# NP_001171688.1 (DNA-(apurinic or apyrimidinic site) endonuclease), Gallus gallus

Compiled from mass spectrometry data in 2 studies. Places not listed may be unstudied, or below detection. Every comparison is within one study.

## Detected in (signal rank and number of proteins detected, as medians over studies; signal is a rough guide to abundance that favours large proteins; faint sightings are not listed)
• DF-1 cells  no. 310 of 2800 (1 study)
• DF-1 cells (Gallus gallus with Infectious bursal disease virus)  no. 370 of 2900 (1 study)
• upper beak epithelium  no. 950 of 1500 (1 study)
• egg tooth  no. 940 of 1400 (1 study)